Title: Chaetomium thermophilum CTHT_0047910, Small ribosomal subunit protein uS5

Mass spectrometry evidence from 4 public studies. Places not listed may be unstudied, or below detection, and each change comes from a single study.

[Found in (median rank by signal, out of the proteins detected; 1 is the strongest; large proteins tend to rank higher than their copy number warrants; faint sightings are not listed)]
- cultured cells [#83 of 5000 (1 study)]
- mycelium [#400 of 3700 (1 study)]

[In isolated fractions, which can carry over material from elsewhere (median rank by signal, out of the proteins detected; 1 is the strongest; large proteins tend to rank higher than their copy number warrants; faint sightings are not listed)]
- cultured cells, high-molecular-weight SEC fractions [#28 of 3000 (1 study)]

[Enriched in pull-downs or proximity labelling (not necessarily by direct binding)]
- IgG-Sepharose TAP pull-outs from mycelium of Chaetomium thermophilum; Naa15 pull-down vs untagged wild-type control: 5.7-fold (n=3)